== JQ1 affinity-labeling probe pull-downs from cultured human cells, with activator versus with excess competitor ==

JQ1 binds the bromodomains of the BET family (BRD2, BRD3, BRD4, BRDT). Here it was attached to a latent electrophile, a halogenated enamine N-oxide, which a diboron activator reduces to a reactive haloiminium ion that covalently tags amino acids near the ligand's binding site. Labeled proteins were then enriched and identified. The comparison group received an excess of competing ligand, which occupies the binding site and should prevent probe-directed labeling of true targets.

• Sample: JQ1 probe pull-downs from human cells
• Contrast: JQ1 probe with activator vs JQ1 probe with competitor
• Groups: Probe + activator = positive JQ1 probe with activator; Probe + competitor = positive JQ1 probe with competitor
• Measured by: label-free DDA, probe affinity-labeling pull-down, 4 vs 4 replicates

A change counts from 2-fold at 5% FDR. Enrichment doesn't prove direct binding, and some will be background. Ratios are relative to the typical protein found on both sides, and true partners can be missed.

Of 222 proteins tested, 2 were enriched.

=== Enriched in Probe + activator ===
• BRD4 Bromodomain-containing protein 4 — 11×, 4/4 agree, q=0.0001
• BRD2 Bromodomain-containing protein 2 — 6.7×, 4/4 agree, q=0.0003

BRD4 and BRD2, both BET bromodomain proteins and known JQ1 targets, are enriched. Their loss in the presence of competitor indicates that labeling depends on the probe occupying the bromodomain, not on random electrophile reactivity.